gyrA (DNA gyrase subunit A), Clostridioides difficile

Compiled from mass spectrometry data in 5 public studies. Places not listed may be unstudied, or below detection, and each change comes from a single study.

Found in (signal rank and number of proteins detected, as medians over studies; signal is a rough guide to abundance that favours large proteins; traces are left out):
spores | #50 of 1100 (1 study)
cultured cells (Clostridioides difficile with Agathobacter rectalis) | #260 of 1700 (1 study)
cultured cells | #300 of 1600 (3 studies, 260 to 420)

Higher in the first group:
spores of Clostridioides difficile 630 vs vegetative cells of Clostridioides difficile 630 grown in culture | spores vs vegetative cells | 2.5-fold (n=3)